**Mus musculus Hmcn2 – Hemicentin-2 [A2AJ76]**

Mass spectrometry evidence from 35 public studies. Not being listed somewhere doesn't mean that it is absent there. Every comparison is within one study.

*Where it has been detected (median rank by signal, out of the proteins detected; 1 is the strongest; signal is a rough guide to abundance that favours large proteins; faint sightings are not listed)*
• diaphragm; #930 of 6100 (1 study)
• peritoneal mast cells; #870 of 4700 (1 study)
• intestinal smooth muscle; #410 of 960 (1 study)
• intestinal crypt (Paneth cell-enriched); #480 of 1000 (1 study)
• peritoneal exudate cells; #1200 of 4700 (1 study)
• cortical GFP-negative cells; #1200 of 3900 (2 studies, 680 to 1700)
• hippocampal CA pyramidal cell layer; #1200 of 3800 (1 study)
• skeletal muscle; #2000 of 3700 (6 studies, 1300 to 5400)
• soleus muscle; #2400 of 4900 (4 studies, 2100 to 2900)
• jejunum; #3100 of 7600 (2 studies)
• gastrocnemius muscle; #2500 of 4300 (2 studies, 1600 to 3400)
• intestine; #3400 of 7800 (2 studies, 3200 to 3600)
• ileum; #3200 of 6100 (1 study)
• sciatic nerve; #3300 of 6700 (2 studies, 2400 to 4200)
• tendon; #2500 of 3600 (1 study)
• colon; #4000 of 8200 (4 studies, 3100 to 6000)
• visceral adipose tissue; #4200 of 8700 (1 study)
• stomach; #3900 of 7700 (2 studies, 3100 to 4800)
• proximal colon; #3500 of 5900 (1 study)
• large intestine; #3900 of 7300 (1 study)
• small intestine; #4200 of 6900 (1 study)
• subcutaneous adipose tissue; #4900 of 8700 (1 study)

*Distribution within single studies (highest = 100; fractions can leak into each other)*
• heart 100, skeletal muscle 34, large intestine 13, stomach 9, down to lung 6
• sciatic nerve 100

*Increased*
• high-fat diet vs normal chow diet [interscapular brown adipose tissue of mice]: 3.9x (n=4)
• aged (24 months) vs young (2 months) [decellularized extracellular matrix of heart tissue from mice]: 1.4x (n=3)
• homozygous R349P desmin knock-in vs wild type, type I fibers [laser-microdissected type I fibers of soleus and tibialis anterior muscle from mice]: quantified only in HOM type I (n=3)
• imiquimod with vehicle gel vs vehicle gel only [back skin of adult mice]: 1.6x (n=6)

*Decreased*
• DSS colitis day 10 vs healthy [decellularized extracellular matrix of colon from mice]: 1.6x (n=5)
• wild-type Citrobacter rodentium infection vs uninfected [intestinal epithelial cells isolated from the colon of mice]: 1.4x (n=2)
• high-fat diet with ethanol in drinking water vs untreated [peptidisc membrane protein library from liver of mice]: 2.8x (n=3)

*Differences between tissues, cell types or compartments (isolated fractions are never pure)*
• crypt region (Paneth cell-enriched) vs villi [laser-capture microdissected regions of mouse small intestine]: 4.2x higher (n=3)
• lung vs liver [Mus musculus membranes]: 1300x lower (n=3)